**PF3D7_1323200 V-type proton ATPase subunit G, putative, Plasmodium falciparum**

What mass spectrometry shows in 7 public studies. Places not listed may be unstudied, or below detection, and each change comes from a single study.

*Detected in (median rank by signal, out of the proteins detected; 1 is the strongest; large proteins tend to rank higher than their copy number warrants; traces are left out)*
* stage V gametocytes; no. 130 of 2300 (1 study)
* asexual blood stage (Plasmodium falciparum with Homo sapiens); no. 300 of 5900 (1 study)
* cultured cells; no. 410 of 3800 (2 studies, 390 to 420)
* gametocytes; no. 540 of 4300 (1 study)
* cultured cells (Plasmodium falciparum with Homo sapiens); no. 470 of 2500 (1 study)

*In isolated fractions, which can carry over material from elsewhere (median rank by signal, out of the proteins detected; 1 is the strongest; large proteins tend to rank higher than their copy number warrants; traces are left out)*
* gametocytes, 25-35% sucrose fraction; no. 58 of 1600 (1 study)
* gametocytes, 45-60% sucrose fraction; no. 170 of 1700 (1 study)
* gametocytes, 35-45% sucrose fraction; no. 200 of 1700 (1 study)

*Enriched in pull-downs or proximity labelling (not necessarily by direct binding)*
* streptavidin pull-downs from schizont-stage Plasmodium falciparum NF54 parasites cultured in human erythrocytes; PfSAMS-GFP-BirA pull-down vs wild-type NF54 control pull-down: 2× (n=3)